CTHT_0029500 (Acyl-CoA desaturase) in Chaetomium thermophilum [G0S862]

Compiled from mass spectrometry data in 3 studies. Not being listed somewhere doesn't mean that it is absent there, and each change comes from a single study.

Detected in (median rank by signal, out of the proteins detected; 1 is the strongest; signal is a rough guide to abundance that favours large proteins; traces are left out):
  cultured cells | no. 1100 of 5000 (1 study)
  mycelium | no. 1300 of 3700 (1 study)

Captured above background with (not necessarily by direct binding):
  IgG-Sepharose TAP pull-outs from mycelium of Chaetomium thermophilum | Naa15 pull-down vs untagged wild-type control | 2.9x (n=3)